**PS 18:0_22:6**

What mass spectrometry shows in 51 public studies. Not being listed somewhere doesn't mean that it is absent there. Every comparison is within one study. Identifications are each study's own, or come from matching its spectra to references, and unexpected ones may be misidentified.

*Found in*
liver (Mus musculus) | 6 studies
MIA PaCa-2 cells (Homo sapiens) | 3 studies
heart (Mus musculus) | 3 studies
HEK293 cells (Homo sapiens) | 2 studies
PANC-1 cells (Homo sapiens) | 2 studies
Hep3B cells (Homo sapiens) | 2 studies
brain (Mus musculus) | 2 studies
ear skin (Mus musculus) | 2 studies
basal ganglia (Mus musculus) | 2 studies
cerebellum (Mus musculus) | 2 studies
cerebral cortex (Mus musculus) | 2 studies
hippocampus (Mus musculus) | 2 studies
hypothalamus (Mus musculus) | 2 studies
medulla (Mus musculus) | 2 studies
midbrain (Mus musculus) | 2 studies
olfactory bulb (Mus musculus) | 2 studies
pons (Mus musculus) | 2 studies
thalamus (Mus musculus) | 2 studies
cerebrum (Mus musculus) | 2 studies
skeletal muscle (Danio rerio) | 1 study
dried blood spots (Homo sapiens) | 1 study
tongue (Homo sapiens) | 1 study
subcutaneous adipose tissue (Homo sapiens) | 1 study
visceral adipose tissue (Homo sapiens) | 1 study
MDA-MB-231 cells (Homo sapiens) | 1 study
A375 cells (Homo sapiens) | 1 study
hippocampus (Homo sapiens) | 1 study
aortic valve (Homo sapiens) | 1 study
U2OS cells (Homo sapiens) | 1 study
subcutaneous adipocytes (Homo sapiens) | 1 study
iPSC-derived microglia (Homo sapiens) | 1 study
blood (Homo sapiens) | 1 study
HAP1 cells (Homo sapiens) | 1 study
RCC4 cells (Homo sapiens) | 1 study
dorsolateral prefrontal cortex (Homo sapiens) | 1 study
microglia (Homo sapiens) | 1 study
white adipose tissue (Homo sapiens) | 1 study
brain (Mesocricetus auratus) | 1 study
C2C12 cells (Mus musculus) | 1 study
adrenal gland (Mus musculus) | 1 study
brown adipose tissue (Mus musculus) | 1 study
eye (Mus musculus) | 1 study
kidney (Mus musculus) | 1 study
skeletal muscle (Mus musculus) | 1 study
small intestine (Mus musculus) | 1 study
testis (Mus musculus) | 1 study
white adipose tissue (Mus musculus) | 1 study
blood plasma (Mus musculus) | 1 study
cecal contents (Mus musculus) | 1 study
retina (Mus musculus) | 1 study
lung airways (Mus musculus) | 1 study
lung (Mus musculus) | 1 study
lung (Mus musculus with Mycobacterium tuberculosis) | 1 study
adipose tissue (Mus musculus) | 1 study
liver tumor (Mus musculus) | 1 study
microglia (Mus musculus) | 1 study
spinal cord (Mus musculus) | 1 study
bone marrow-derived macrophages (Mus musculus) | 1 study
cortex (Mus musculus) | 1 study
blood serum (Rattus norvegicus) | 1 study
blood plasma (Rattus norvegicus) | 1 study
hippocampus (Rattus norvegicus) | 1 study
gastrocnemius muscle (Rattus norvegicus) | 1 study
heart (Rattus norvegicus) | 1 study
kidney (Rattus norvegicus) | 1 study
lung (Rattus norvegicus) | 1 study
liver (Rattus norvegicus) | 1 study
brown adipose tissue (Rattus norvegicus) | 1 study

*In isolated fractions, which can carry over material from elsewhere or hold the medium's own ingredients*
endothelial cells, extracellular vesicles (Mus musculus) | 1 study
heart, mitochondria (Mus musculus) | 1 study
skeletal muscle, mitochondria (Mus musculus) | 1 study

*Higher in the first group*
kidney of 8-10 week old male C57BL/6J mice | Fads2 knockout vs wild type | 1.6× (n=3)

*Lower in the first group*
plasma of C57BL/6J mice from Jackson Laboratory | high-fat diet with placebo vs chow diet | 1.8× (n=3)
plasma of 129S6/SvEvTac mice from Taconic Farms | high-fat diet with placebo vs chow diet | 1.6× (n=4)
cecal contents of C57BL/6J mice | high-fat diet (placebo water) vs chow diet | 2.8× (n=3)
ear skin of mice at 10 weeks of age | Spade vs wild type at 10 weeks | 1.8× (n=3)
human Hep3B cells expressing wild-type PNPLA3 | oleic acid (24 h) vs basal medium, in wild-type PNPLA3 cells | 1.6× (n=12)
microdissected lung airways of adult male BALB/c mice | house dust mite sensitization vs saline, filtered air | 2.4× (n=8)
human Panc1 pancreatic ductal adenocarcinoma cells | gemcitabine-resistant vs control | 2× (n=3)